TPO5, Polyamine transporter TPO5, Saccharomyces cerevisiae

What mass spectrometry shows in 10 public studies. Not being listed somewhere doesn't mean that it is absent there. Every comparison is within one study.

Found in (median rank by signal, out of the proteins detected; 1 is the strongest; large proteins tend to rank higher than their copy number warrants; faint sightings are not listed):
- cultured cells; #2700 of 4100 (3 studies, 1600 to 3900)

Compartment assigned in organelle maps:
- Golgi apparatus; yeast cells

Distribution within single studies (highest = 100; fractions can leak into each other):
- fractions of cultured cells: ER membranes, Rtn1 immunoisolation 100, carbonate-washed membranes 76, crude membranes 38, whole 15
- fractions of cultured cells: 24,000 g pellet 100, 12,000 g pellet 90, 6,000 g pellet 46, 3,000 g pellet 26, down to 1,000 g pellet 24

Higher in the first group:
- wild-type Saccharomyces cerevisiae cells grown in SCD medium | tunicamycin (4 h) vs untreated | 2× (n=4)
- wild-type Saccharomyces cerevisiae cells grown in SCD medium | tunicamycin (4 h) vs untreated, in rpn4 deletion cells | 1.7× (n=4)

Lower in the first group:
- Saccharomyces cerevisiae cells grown in synthetic complete glucose medium | ups1Δ vs wild type | 1.6× (n=4)
- clarified lysate of Saccharomyces cerevisiae BY4742 cells from log-phase culture | desiccated and rehydrated soluble fraction vs total lysate | 1.6× (n=3)

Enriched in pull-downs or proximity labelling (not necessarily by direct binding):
- anti-ALFA pull-downs from Saccharomyces cerevisiae cells | ALFA-tagged Lcb1 lacking transmembrane helix 1 pull-down vs untagged control pull-down | 7× (n=3)

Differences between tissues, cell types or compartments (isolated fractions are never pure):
- Saccharomyces cerevisiae cells expressing Elo3 bait grown in SCD complete medium | Elo3-isolated ER membranes vs whole cell lysate | 11× higher (n=3)